# PF3D7_0919800 (Oxidation resistance protein 1), Plasmodium falciparum

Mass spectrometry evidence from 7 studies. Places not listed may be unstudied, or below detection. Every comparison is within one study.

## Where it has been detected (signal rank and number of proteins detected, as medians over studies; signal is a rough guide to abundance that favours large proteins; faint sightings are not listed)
• stage V gametocytes: #960 of 2300 (1 study)
• cultured cells: #1700 of 3900 (2 studies, 1200 to 2300)
• asexual blood stage (Plasmodium falciparum with Homo sapiens): #2300 of 5900 (1 study)
• cultured cells (Plasmodium falciparum with Homo sapiens): #1700 of 2500 (1 study)
• gametocytes: #2500 of 4300 (1 study)

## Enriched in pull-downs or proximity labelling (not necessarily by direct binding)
• streptavidin pull-downs from Plasmodium falciparum PfPhIL1-BirA-GFP blood-stage parasites vs streptavidin pull-downs from Plasmodium falciparum 3D7 blood-stage parasites; PhIL1-BirA-GFP with biotin vs wild-type 3D7 with biotin: 4.6-fold (n=2)
• streptavidin pull-downs from schizont-stage Plasmodium falciparum NF54 parasites cultured in human erythrocytes; PfSAMS-GFP-BirA pull-down vs wild-type NF54 control pull-down: quantified only in PfSAMS BioID (n=3)